## CL 38:4_38:4

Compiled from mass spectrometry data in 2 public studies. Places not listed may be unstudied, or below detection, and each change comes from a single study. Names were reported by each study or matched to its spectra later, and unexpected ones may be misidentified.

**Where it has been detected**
  adrenal gland (Mus musculus): 1 study
  kidney (Mus musculus): 1 study
  skeletal muscle (Mus musculus): 1 study
  small intestine (Mus musculus): 1 study

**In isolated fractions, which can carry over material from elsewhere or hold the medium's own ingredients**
  heart, mitochondria (Mus musculus): 1 study